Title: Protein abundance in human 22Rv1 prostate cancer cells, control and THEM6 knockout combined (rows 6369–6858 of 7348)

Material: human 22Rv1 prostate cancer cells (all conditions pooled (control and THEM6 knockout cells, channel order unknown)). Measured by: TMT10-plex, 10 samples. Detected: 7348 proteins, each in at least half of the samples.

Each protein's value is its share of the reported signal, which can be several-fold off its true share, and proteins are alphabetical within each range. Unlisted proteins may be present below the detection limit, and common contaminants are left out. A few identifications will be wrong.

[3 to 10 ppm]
symbol	accession
ABTB2	Q8N961
ACADSB	P45954
ACSL6	Q9UKU0
ACTR5	Q9H9F9
ACYP2	P14621
AMZ2	Q86W34
ANAPC4	Q9UJX5
ANKRD46	Q86W74
AP4B1	Q9Y6B7
AP5B1	Q2VPB7
APBA2	Q99767
ARAP2	Q8WZ64
AREL1	O15033
ARHGEF6	Q15052
ARK2N	Q96B23
ARL6IP6	Q8N6S5
ASCC2	Q9H1I8
ASNSD1	Q9NWL6
ATG101	Q9BSB4
ATP2B4	P23634
AZGP1	P25311
BAX	Q07812
BCL2L1	Q07817
BLOC1S3	Q6QNY0
BLZF1	Q9H2G9
BSPRY	Q5W0U4
C11orf52	Q96A22
C15orf39	Q6ZRI6
C19orf25	Q9UFG5
C19orf47	Q8N9M1
C1GALT1	Q9NS00
C2CD4C	Q8TF44
CADM2	Q8N3J6
CARS1	P49589
CASKIN1	Q8WXD9
CASP7	P55210
CCDC40	Q4G0X9
CCDC71L	Q8N9Z2
CCDC85C	A6NKD9
CDIN1	Q9Y2V0
CDK17	Q00537
CDK18	Q07002
CDKN2A	P42771
CEBPA	P49715
CEBPG	P53567
CELSR2	Q9HCU4
CENPN	Q96H22
CEP112	Q8N8E3
CEP57	Q86XR8
CHKB	Q9Y259
CHURC1	Q8WUH1
CIRBP	Q14011
CLOCK	O15516
CMPK2	Q5EBM0
CNTLN	Q9NXG0
COA4	Q9NYJ1
COBL	O75128
COMMD1	Q8N668
COMMD5	Q9GZQ3
CRYL1	Q9Y2S2
CT45A2/CT45A9/CT45A8/…	Q5DJT8
CTDP1	Q9Y5B0
CXXC1	Q9P0U4
DAB2IP	Q5VWQ8
DDB2	Q92466
DGKA	P23743
DLX1	P56177
DPYD	Q12882
DYNC1I1	O14576
E4F1	Q66K89
EID2	Q8N6I1
EIF2AK1	Q9BQI3
ENKD1	Q9H0I2
EPB41L5	Q9HCM4
FAAP100	Q0VG06
FAM118B	Q9BPY3
FAM168A	Q92567
FAM219B	Q5XKK7
FAM241A	Q8N8J7
FAM50B	Q9Y247
FBXW8	Q8N3Y1
FDX2	Q6P4F2
FEM1A	Q9BSK4
FGD6	Q6ZV73
FICD	Q9BVA6
FN1	P02751
FNIP1	Q8TF40
FPGS	Q05932
GALC	P54803
GIPC3	Q8TF64
GP1BB	P13224
HEMK2	Q9Y5N5
HINT3	Q9NQE9
HUS1	O60921
IFIT5	Q13325
IFT172	Q9UG01
ITGA2	P17301
JAG2	Q9Y219
KATNIP	O60303
KBTBD2	Q8IY47
KIF18B	Q86Y91
LIMA1	Q9UHB6
LMBRD2	Q68DH5
LRRCC1	Q9C099
LTBR	P36941
LZTR1	Q8N653
MAGEF1	Q9HAY2
MAP3K1	Q13233
MAP3K20	Q9NYL2
MAP3K21	Q5TCX8
MAPK8IP3	Q9UPT6
MED26	O95402
MED30	Q96HR3
MFAP3/MFAP3L	P55082
MIGA1	Q8NAN2
MMACHC	Q9Y4U1
MON1A	Q86VX9
MPHOSPH9	Q99550
MPPE1	Q53F39
MTMR14	Q8NCE2
N4BP2L2	Q92802
NAA20	P61599
NACC2	Q96BF6
NADSYN1	Q6IA69
NARF	Q9UHQ1
NBDY	A0A0U1RRE5
NDUFAF5	Q5TEU4
NEIL2	Q969S2
NFAT5	O94916
NFATC1	O95644
NFKBIL1	Q9UBC1
NPHP3	Q7Z494
NPTXR	O95502
NR1H2	P55055
NUAK2	Q9H093
OSBPL10	Q9BXB5
OTUD5	Q96G74
PDK2	Q15119
PDPK2P/PDPK1	Q6A1A2
PER1	O15534
PHETA2	Q6ICB4
PHLDB3	Q6NSJ2
PHLPP2	Q6ZVD8
PIGX	Q8TBF5
PIP5K1C	O60331
PKN3	Q6P5Z2
PLEKHG4	Q58EX7
PLPP2	O43688
PML	P29590
POC5	Q8NA72
POP5	Q969H6
PPP2R2D	Q66LE6
PRKAA2	P54646
PRKAB2	O43741
PROSER2	Q86WR7
PTK6	Q13882
PTPRA	P18433
R3HDM2	Q9Y2K5
R3HDM4	Q96D70
RAB6B	Q9NRW1
RAPH1	Q70E73
RBX1	P62877
RCE1	Q9Y256
RERE	Q9P2R6
RLIG1	Q8N999
RMI1	Q9H9A7
RNF113A	O15541
RNF187	Q5TA31
RRAGC	Q9HB90
RSAD1	Q9HA92
RTTN	Q86VV8
RWDD2A	Q9UIY3
RXRA/RXRG	P19793
RXYLT1	Q9Y2B1
SACS	Q9NZJ4
SATB2	Q9UPW6
SDCBP	O00560
SDHAF3	Q9NRP4
SERINC3	Q13530
SESN1	Q9Y6P5
SESN2	P58004
SFXN2	Q96NB2
SH3BP1	Q9Y3L3
SKIC2	Q15477
SLC16A10	Q8TF71
SLC25A40	Q8TBP6
SLC5A3	P53794
SLC6A15	Q9H2J7
SLC7A6OS	Q96CW6
SLC9A6	Q92581
SLC9A7	Q96T83
STARD13	Q9Y3M8
STRADA	Q7RTN6
SUPT20H	Q8NEM7
SYNCRIP	O60506
TBC1D12	O60347
TBC1D20	Q96BZ9
TCF12	Q99081
TECPR1	Q7Z6L1
THAP11	Q96EK4
TIMM10B	Q9Y5J6
TIMP2	P16035
TMEM128	Q5BJH2
TMEM223	A0PJW6
TMEM97	Q5BJF2
TMPRSS2	O15393
TNFRSF10B	O14763
TOMM40L	Q969M1
TP73	O15350
TPBG	Q13641
TRAF3IP2	O43734
TSC22D1	Q15714
TTC14	Q96N46
TTC21B	Q7Z4L5
UCK1	Q9HA47
UNG	P13051
VSIG10L	Q86VR7
WDR83	Q9BRX9
WIPF3	A6NGB9
XRCC3	O43542
ZBED4	O75132
ZBTB7B	O15156
ZC4H2	Q9NQZ6
ZCCHC2	Q9C0B9
ZFP1	Q6P2D0
ZFP62	Q8NB50
ZFPM1	Q8IX07
ZFYVE9	O95405
ZMYM1	Q5SVZ6
ZNF100	Q8IYN0
ZNF219	Q9P2Y4
ZNF330	Q9Y3S2
ZNF507	Q8TCN5
ZNF581	Q9P0T4
ZNF670	Q9BS34

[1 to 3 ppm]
gene_name	accession
ABHD5	Q8WTS1
ADGRL2	O95490
ADIPOR1	Q96A54
AGFG2	O95081
AGO1/AGO3/AGO4	Q9UL18
AJM1	C9J069
AKTIP	Q9H8T0
AMPH	P49418
ANKRD44	Q8N8A2
ANO8	Q9HCE9
AP1M2	Q9Y6Q5
ARFIP1	P53367
ARHGAP32	A7KAX9
ARHGAP44	Q17R89
ASAP1	Q9ULH1
ASB8	Q9H765
ASCL2	Q99929
ASIC1	P78348
ATF3	P18847
ATF6	P18850
BARD1	Q99728
BBS2	Q9BXC9
BCL7A	Q4VC05
BCL7B	Q9BQE9
BICRAL	Q6AI39
BIN3	Q9NQY0
BNIP2	Q12982
BORA	Q6PGQ7
BTBD8	Q5XKL5
BTD	P43251
C16orf86	Q6ZW13
C1orf226	A1L170
C1orf53	Q5VUE5
C2orf69	Q8N8R5
C2orf72	A6NCS6
C6orf136	Q5SQH8
C9orf72	Q96LT7
CABLES1	Q8TDN4
CACNB3	P54284
CAMK2N2	Q96S95
CBLB	Q13191
CCDC106	Q9BWC9
CCDC28B	Q9BUN5
CD55	P08174
CD82	P27701
CDK10	Q15131
CHFR	Q96EP1
CHST2	Q9Y4C5
CLIP2	Q9UDT6
COL1A2	P08123
CPAP	Q9HC77
CREB1	P16220
CSRNP2	Q9H175
CSRP2	Q16527
CTIF	O43310
CUL9	Q8IWT3
CUTC	Q9NTM9
CYB5R2	Q6BCY4
CYLD	Q9NQC7
CYREN	Q9BWK5
DCLRE1C	Q96SD1
DDHD1	Q8NEL9
DEGS2	Q6QHC5
DENND5B/DENND5A	Q6ZUT9
DESI2	Q9BSY9
DGCR6L/DGCR6	Q9BY27
DIPK2A	Q8NDZ4
DLG3	Q92796
DNASE1L2	Q92874
DPYSL4	O14531
DSTYK	Q6XUX3
DUSP22	Q9NRW4
DUSP9	Q99956
DYNLT2B	Q8WW35
ECHDC2	Q86YB7
EFNB2	P52799
ENTPD4	Q9Y227
EVL	Q9UI08
FAM117B	Q6P1L5
FASTK	Q14296
FBXL8	Q96CD0
FBXO38	Q6PIJ6
FEM1B	Q9UK73
FER	P16591
FGFRL1	Q8N441
FOSL2	P15408
FOXM1	Q08050
FOXP4	Q8IVH2
FUOM	A2VDF0
GKAP1	Q5VSY0
GLB1L2	Q8IW92
GLIS2	Q9BZE0
GNAI1	P63096
GNAZ	P19086
GNE	Q9Y223
GOLM2	Q6P4E1
GPR180	Q86V85
GSTCD	Q8NEC7
HPS1	Q92902
ICE2	Q659A1
ILDR1	Q86SU0
IMMT	Q16891
INPP5E	Q9NRR6
IPO13	O94829
IPP	Q9Y573
IRF5	Q13568
KANSL2	Q9H9L4
KBTBD4	Q9NVX7
KIAA0513	O60268
KRT7	P08729
KRTCAP3	Q53RY4
LIN9	Q5TKA1
LRRC14	Q15048
LSAMP	Q13449
LTBP3	Q9NS15
LYSMD1	Q96S90
MAGEA3	P43357
MAN1C1	Q9NR34
MAP3K12	Q12852
MARCHF7	Q9H992
MED9	Q9NWA0
MFSD8	Q8NHS3
MIB2	Q96AX9
MIER2	Q8N344
MNT	Q99583
MPDZ	O75970
MSL2	Q9HCI7
MTNAP1	Q9BSJ5
MUTYH	Q9UIF7
MVB12A	Q96EY5
MYSM1	Q5VVJ2
NAA38	Q9BRA0
NAGA	P17050
NANP	Q8TBE9
NATD1	Q8N6N6
NCOA7	Q8NI08
NDOR1	Q9UHB4
NEIL1	Q96FI4
NEK1	Q96PY6
NMU	P48645
NOS3	P29474
NR2C1	P13056
NRSN2	Q9GZP1
NSUN6	Q8TEA1
NT5E/KCNN2	P21589
NUDT22	Q9BRQ3
PAXIP1	Q6ZW49
PCDHB11	Q9Y5F2
PCMTD1	Q96MG8
PDE4DIP	Q5VU43
PDF	Q9HBH1
PDK1	Q15118
PFKFB4	Q16877
PIK3C2B	O00750
PLA2G6	O60733
PLEKHA1	Q9HB21
PLEKHG3	A1L390
PLEKHM2	Q8IWE5
PLEKHN1	Q494U1
PLPP6	Q8IY26
PPP1R35	Q8TAP8
PPP2R3C	Q969Q6
PRDM10	Q9NQV6
PROSER3	Q2NL68
PSEN2	P49810
PTPRJ	Q12913
QKI	Q96PU8
R3HDM1	Q15032
RALGAPA2	Q2PPJ7
RBBP7	Q16576
RCHY1	Q96PM5
RELCH	Q9P260
RETREG2	Q8NC44
RGS10	O43665
RMDN2	Q96LZ7
RMND1	Q9NWS8
RNF115	Q9Y4L5
RNF34	Q969K3
RPP14	O95059
RWDD4	Q6NW29
SCIN	Q9Y6U3
SCRN3	Q0VDG4
SELENOM	Q8WWX9
SEPTIN10	Q9P0V9
SERGEF	Q9UGK8
SFXN4	Q6P4A7
SIX4	Q9UIU6
SLC25A17	O43808
SLC25A33/SLC25A36	Q9BSK2
SLC26A6	Q9BXS9
SLC39A1	Q9NY26
SLC41A3	Q96GZ6
SLFN13	Q68D06
SMAD3	P84022
SMARCA1	P28370
SMURF2	Q9HAU4
SNX16	P57768
SORBS1	Q9BX66
SOWAHB	A6NEL2
SOX13	Q9UN79
SP4	Q02446
SPATA18	Q8TC71
SPATS2	Q86XZ4
SPOP	O43791
SPPL2B	Q8TCT7
SPTAN1	Q13813
STK11	Q15831
STRIP2	Q9ULQ0
STRN3	Q13033
SUPT5H	O00267
TAB3	Q8N5C8
TATDN2	Q93075
TBC1D23	Q9NUY8
TBCB	Q99426
TEPSIN	Q96N21
THADA	Q6YHU6
TICRR	Q7Z2Z1
TIMM22	Q9Y584
TLCD3A	Q8TBR7
TMCO3	Q6UWJ1
TMEM79	Q9BSE2
TOMM6	Q96B49
TOP1MT	Q969P6
TOX4	O94842
TPRN	Q4KMQ1
TPTE/TPTE2	P56180
TRIM37	O94972
TRIP10	Q15642
TSPYL2	Q9H2G4
TTC28	Q96AY4
TUSC1	Q2TAM9
TXNL4B	Q9NX01
UBXN8	O00124
UNK	Q9C0B0
UPF3A	Q9H1J1
USP25	Q9UHP3
VPS26C	O14972
VPS37B	Q9H9H4
WDR17	Q8IZU2
WHRN	Q9P202
XYLT2	Q9H1B5
YIPF5	Q969M3
YY1AP1	Q9H869
ZBED1	O96006
ZBTB1	Q9Y2K1
ZC3H12C/ZC3H12B	Q9C0D7
ZDHHC3	Q9NYG2
ZDHHC6	Q9H6R6
ZFYVE27	Q5T4F4
ZNF444	Q8N0Y2
ZNF511	Q8NB15
ZNF513	Q8N8E2
ZNF618	Q5T7W0
ZNF688	P0C7X2
ZYG11B	Q9C0D3